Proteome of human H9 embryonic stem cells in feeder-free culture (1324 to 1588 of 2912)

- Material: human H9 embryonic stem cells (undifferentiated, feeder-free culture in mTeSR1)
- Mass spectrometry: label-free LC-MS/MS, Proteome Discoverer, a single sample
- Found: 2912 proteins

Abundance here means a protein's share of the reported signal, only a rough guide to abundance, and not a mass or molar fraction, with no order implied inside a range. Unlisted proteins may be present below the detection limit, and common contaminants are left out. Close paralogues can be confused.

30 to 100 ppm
gene,description
AARS2,"Alanine--tRNA ligase, mitochondrial"
ACADSB,"Short/branched chain specific acyl-CoA dehydrogenase, mitochondrial"
ACSL4,Long-chain-fatty-acid--CoA ligase 4
AK3,"GTP:AMP phosphotransferase AK3, mitochondrial"
AKAP12,A-kinase anchor protein 12
AP1B1,AP-1 complex subunit beta-1
APP,Amyloid-beta precursor protein
ARID2,AT-rich interactive domain-containing protein 2
ARPC3,Actin-related protein 2/3 complex subunit 3
ARPC5L,Actin-related protein 2/3 complex subunit 5-like protein
ASNS,Asparagine synthetase [glutamine-hydrolyzing]
ATP2B4,Plasma membrane calcium-transporting ATPase 4
ATP6V0A1,V-type proton ATPase 116 kDa subunit a 1
ATP6V1H,V-type proton ATPase subunit H
BAG6,Large proline-rich protein BAG6
BAX,Apoptosis regulator BAX
BEND3,BEN domain-containing protein 3
BMS1,Ribosome biogenesis protein BMS1 homolog
BZW1,eIF5-mimic protein 2
CAND1,Cullin-associated NEDD8-dissociated protein 1
CARM1,Histone-arginine methyltransferase CARM1
CHD7,Chromodomain-helicase-DNA-binding protein 7
CLINT1,Clathrin interactor 1
CNOT1,CCR4-NOT transcription complex subunit 1
CNPY3,Protein canopy homolog 3
COA3,"Cytochrome c oxidase assembly factor 3 homolog, mitochondrial"
COL6A1,Collagen alpha-1(VI) chain
COPB1,Coatomer subunit beta
COPZ1,Coatomer subunit zeta-1
CPOX,"Oxygen-dependent coproporphyrinogen-III oxidase, mitochondrial"
CPSF3,Cleavage and polyadenylation specificity factor subunit 3
CTPS1,CTP synthase 1
CTSA,Lysosomal protective protein
CUTA,Protein CutA
DCAF13,DDB1- and CUL4-associated factor 13
DDAH2,Putative hydrolase DDAH2
DDX19A,ATP-dependent RNA helicase DDX19A
DDX28,Probable ATP-dependent RNA helicase DDX28
DDX39A,ATP-dependent RNA helicase DDX39A
DHRS4,Dehydrogenase/reductase SDR family member 4
DNAJA2,DnaJ homolog subfamily A member 2
DNAJC7,DnaJ homolog subfamily C member 7
DPYSL4,Dihydropyrimidinase-related protein 4
DSP,Desmoplakin
EDC4,Enhancer of mRNA-decapping protein 4
EIF1AX,"Eukaryotic translation initiation factor 1A, X-chromosomal"
EIF3K,Eukaryotic translation initiation factor 3 subunit K
EIF4E,Eukaryotic translation initiation factor 4E
EPHA1,Ephrin type-A receptor 1
ERMP1,Endoplasmic reticulum metallopeptidase 1
ESYT2,Extended synaptotagmin-2
EXOSC2,Exosome complex component RRP4
F11R,Junctional adhesion molecule A
FAM162A,Protein FAM162A
FAM98B,Protein FAM98B
FKBP11,Peptidyl-prolyl cis-trans isomerase FKBP11
FLVCR1,Choline/ethanolamine transporter FLVCR1
G6PD,Glucose-6-phosphate 1-dehydrogenase
GADD45GIP1,Large ribosomal subunit protein mL64
GALNT7,N-acetylgalactosaminyltransferase 7
GET3,ATPase GET3
GLB1,Beta-galactosidase
GLS,"Glutaminase kidney isoform, mitochondrial"
GNL2,Nucleolar GTP-binding protein 2
GOLGB1,Golgin subfamily B member 1
GPX8,Probable glutathione peroxidase 8
GSN,Gelsolin
HACD3,Very-long-chain (3R)-3-hydroxyacyl-CoA dehydratase 3
HACL1,2-hydroxyacyl-CoA lyase 1
HDGFL2,Hepatoma-derived growth factor-related protein 2
HMGN5,High mobility group nucleosome-binding domain-containing protein 5
HSPA2,Heat shock-related 70 kDa protein 2
IARS2,"Isoleucine--tRNA ligase, mitochondrial"
IK,Protein Red
IMP3,U3 small nucleolar ribonucleoprotein protein IMP3
ISYNA1,Inositol-3-phosphate synthase 1
KIF2C,Kinesin-like protein KIF2C
KYAT3,Kynurenine--oxoglutarate transaminase 3
LARP1,La-related protein 1
LIG3,DNA ligase 3
LSG1,Large subunit GTPase 1 homolog
LSM7,U6 snRNA-associated Sm-like protein LSm7
LSR,Lipolysis-stimulated lipoprotein receptor
LUC7L2,Putative RNA-binding protein Luc7-like 2
LYAR,Cell growth-regulating nucleolar protein
LYPLA1,Acyl-protein thioesterase 1
MAZ,Myc-associated zinc finger protein
MFAP1,Microfibrillar-associated protein 1
MGME1,Mitochondrial genome maintenance exonuclease 1
MMGT1,ER membrane protein complex subunit 5
MRPL18,Large ribosomal subunit protein uL18m
MRPL2,Large ribosomal subunit protein uL2m
MRPL22,Large ribosomal subunit protein uL22m
MRPS11,Small ribosomal subunit protein uS11m
MRPS2,Small ribosomal subunit protein uS2m
MRPS31,Small ribosomal subunit protein mS31
MSI1,RNA-binding protein Musashi homolog 1
MYG1,MYG1 exonuclease
NAA10,N-alpha-acetyltransferase 10
NAA15,"N-alpha-acetyltransferase 15, NatA auxiliary subunit"
NAMPT,Nicotinamide phosphoribosyltransferase
NAP1L4,Nucleosome assembly protein 1-like 4
NDUFA9,"NADH dehydrogenase [ubiquinone] 1 alpha subcomplex subunit 9, mitochondrial"
NDUFAF2,NADH dehydrogenase [ubiquinone] 1 alpha subcomplex assembly factor 2
NDUFS2,"NADH dehydrogenase [ubiquinone] iron-sulfur protein 2, mitochondrial"
NDUFS7,"NADH dehydrogenase [ubiquinone] iron-sulfur protein 7, mitochondrial"
NEDD8,Ubiquitin-like protein NEDD8
NMT1,Glycylpeptide N-tetradecanoyltransferase 1
NOC3L,Nucleolar complex protein 3 homolog
NOVA2,RNA-binding protein Nova-2
NUP54,Nucleoporin p54
NUP62,Nuclear pore glycoprotein p62
NXF1,Nuclear RNA export factor 1
OCLN,Occludin
OGT,UDP-N-acetylglucosamine--peptide N-acetylglucosaminyltransferase 110 kDa subunit
OPA1,"Dynamin-like GTPase OPA1, mitochondrial"
OXA1L,Mitochondrial inner membrane protein OXA1L
PAFAH1B2,Platelet-activating factor acetylhydrolase IB subunit alpha2
PALM2AKAP2,PALM2-AKAP2 fusion protein
PFDN6,Prefoldin subunit 6
PGLS,6-phosphogluconolactonase
PIN4,Peptidyl-prolyl cis-trans isomerase NIMA-interacting 4
PLOD1,"Procollagen-lysine,2-oxoglutarate 5-dioxygenase 1"
PNKP,Bifunctional polynucleotide phosphatase/kinase
PNP,Purine nucleoside phosphorylase
POLR1E,DNA-directed RNA polymerase I subunit RPA49
POLR1G,DNA-directed RNA polymerase I subunit RPA34
PPHLN1,Periphilin-1
PPM1G,Protein phosphatase 1G
PPP1R8,Nuclear inhibitor of protein phosphatase 1
PPP2CB,Serine/threonine-protein phosphatase 2A catalytic subunit beta isoform
PSMD8,26S proteasome non-ATPase regulatory subunit 8
PTCD3,Small ribosomal subunit protein mS39
PUM1,Pumilio homolog 1
RAB8A,Ras-related protein Rab-8A
RACGAP1,Rac GTPase-activating protein 1
RBM22,Pre-mRNA-splicing factor RBM22
RBM27,RNA-binding protein 27
RDH14,Retinol dehydrogenase 14
REEP5,Receptor expression-enhancing protein 5
RHOG,Rho-related GTP-binding protein RhoG
RHOT2,Mitochondrial Rho GTPase 2
RNF2,E3 ubiquitin-protein ligase RING2
RPA3,Replication protein A 14 kDa subunit
RPRD1B,Regulation of nuclear pre-mRNA domain-containing protein 1B
RRM1,Ribonucleoside-diphosphate reductase large subunit
SAE1,SUMO-activating enzyme subunit 1
SART3,"Spliceosome associated factor 3, U4/U6 recycling protein"
SCCPDH,Saccharopine dehydrogenase-like oxidoreductase
SENP3,Sentrin-specific protease 3
SF3B5,Splicing factor 3B subunit 5
SGTA,Small glutamine-rich tetratricopeptide repeat-containing protein alpha
SLC25A22,Mitochondrial glutamate carrier 1
SMARCD2,SWI/SNF-related matrix-associated actin-dependent regulator of chromatin subfamily D member 2
SMIM20,Small integral membrane protein 20
SORL1,Sortilin-related receptor
SOX2,Transcription factor SOX-2
SPTBN2,"Spectrin beta chain, non-erythrocytic 2"
SRI,Sorcin
SRP72,Signal recognition particle subunit SRP72
STRN3,Striatin-3
STT3B,Dolichyl-diphosphooligosaccharide--protein glycosyltransferase subunit STT3B
STXBP1,Syntaxin-binding protein 1
SUMF2,Inactive C-alpha-formylglycine-generating enzyme 2
SURF6,Surfeit locus protein 6
SYMPK,Symplekin
TEX10,Testis-expressed protein 10
THOC6,THO complex subunit 6
THYN1,Thymocyte nuclear protein 1
TIMM10,Mitochondrial import inner membrane translocase subunit Tim10
TMEM33,Transmembrane protein 33
TMX2,Thioredoxin-related transmembrane protein 2
TPBG,Trophoblast glycoprotein
TRIP6,Thyroid receptor-interacting protein 6
TRMT112,Multifunctional methyltransferase subunit TRM112-like protein
TSN,Translin
TSR1,Pre-rRNA-processing protein TSR1 homolog
TUBA1C,Tubulin alpha-1C chain
UBE2K,Ubiquitin-conjugating enzyme E2 K
USP7,Ubiquitin carboxyl-terminal hydrolase 7
UTP6,U3 small nucleolar RNA-associated protein 6 homolog
WDR75,WD repeat-containing protein 75
WDR77,Methylosome protein WDR77
YARS2,"Tyrosine--tRNA ligase, mitochondrial"
YME1L1,ATP-dependent zinc metalloprotease YME1L1
ZCCHC8,Zinc finger CCHC domain-containing protein 8
ZIC2,Zinc finger protein ZIC 2
ZMYND8,MYND-type zinc finger-containing chromatin reader ZMYND8
ZNF462,Zinc finger protein 462

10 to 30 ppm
gene,protein
AP3B1,AP-3 complex subunit beta-1
ATP6AP1,V-type proton ATPase subunit S1
CCDC124,Coiled-coil domain-containing protein 124
CECR2,Chromatin remodeling regulator CECR2
CLNS1A,Methylosome subunit pICln
CSNK2A2,Casein kinase II subunit alpha'
CUL4A,Cullin-4A
DDT,D-dopachrome decarboxylase
DHCR24,Delta(24)-sterol reductase
DNAJC10,DnaJ homolog subfamily C member 10
DYNC1LI1,Cytoplasmic dynein 1 light intermediate chain 1
ECPAS,Proteasome adapter and scaffold protein ECM29
EPHX1,Epoxide hydrolase 1
EPN1,Epsin-1
FADS1,Acyl-CoA (8-3)-desaturase
GIGYF2,GRB10-interacting GYF protein 2
GOLGA2,Golgin subfamily A member 2
GPT2,Alanine aminotransferase 2
H1-2,Histone H1.2
HIP1,Huntingtin-interacting protein 1
HMOX1,Heme oxygenase 1
IGFBP2,Insulin-like growth factor-binding protein 2
IGSF1,Immunoglobulin superfamily member 1
IPO7,Importin-7
KLC1,Kinesin light chain 1
LIN7A,Protein lin-7 homolog A
LPCAT1,Lysophosphatidylcholine acyltransferase 1
LUC7L3,Luc7-like protein 3
MIA3,Transport and Golgi organization protein 1 homolog
MRPL38,Large ribosomal subunit protein mL38
MRPL51,Large ribosomal subunit protein mL51
MRPS18A,Large ribosomal subunit protein mL66
NDUFA7,NADH dehydrogenase [ubiquinone] 1 alpha subcomplex subunit 7
NECTIN1,Nectin-1
NFS1,Cysteine desulfurase
NIPSNAP2,Protein NipSnap homolog 2
NOP53,Ribosome biogenesis protein NOP53
NPM3,Nucleoplasmin-3
NSUN2,RNA cytosine C(5)-methyltransferase NSUN2
NTPCR,Cancer-related nucleoside-triphosphatase
PCM1,Pericentriolar material 1 protein
PCNP,PEST proteolytic signal-containing nuclear protein
PCYOX1,Prenylcysteine oxidase 1
PFDN1,Prefoldin subunit 1
PLBD2,Putative phospholipase B-like 2
PLCB3,"1-phosphatidylinositol 4,5-bisphosphate phosphodiesterase beta-3"
PLOD3,Multifunctional procollagen lysine hydroxylase and glycosyltransferase LH3
PMEL,Melanocyte protein PMEL
PRCC,Proline-rich protein PRCC
PRMT5,Protein arginine N-methyltransferase 5
PTBP3,Polypyrimidine tract-binding protein 3
PTPN1,Tyrosine-protein phosphatase non-receptor type 1
PUM3,Pumilio homolog 3
RAB5A,Ras-related protein Rab-5A
RAD50,DNA repair protein RAD50
RAVER1,Ribonucleoprotein PTB-binding 1
RPL22L1,Ribosomal protein eL22-like
RPL36A,Large ribosomal subunit protein eL42
RPS27L,Ribosomal protein eS27-like
RRP1,Ribosomal RNA processing protein 1 homolog A
RTRAF,"RNA transcription, translation and transport factor protein"
SCAMP1,Secretory carrier-associated membrane protein 1
SEC24C,Protein transport protein Sec24C
SERPINB9,Serpin B9
SH3GL1,Endophilin-A2
SLC25A11,Mitochondrial 2-oxoglutarate/malate carrier protein
SSR1,Translocon-associated protein subunit alpha
TIMM9,Mitochondrial import inner membrane translocase subunit Tim9
TMEM30A,Cell cycle control protein 50A
TNKS1BP1,182 kDa tankyrase-1-binding protein
UFD1,Ubiquitin recognition factor in ER-associated degradation protein 1
UTP15,U3 small nucleolar RNA-associated protein 15 homolog
VAMP3,Vesicle-associated membrane protein 3
ZC3H11A,Zinc finger CCCH domain-containing protein 11A
ZC3H4,Zinc finger CCCH domain-containing protein 4
ZNF219,Zinc finger protein 219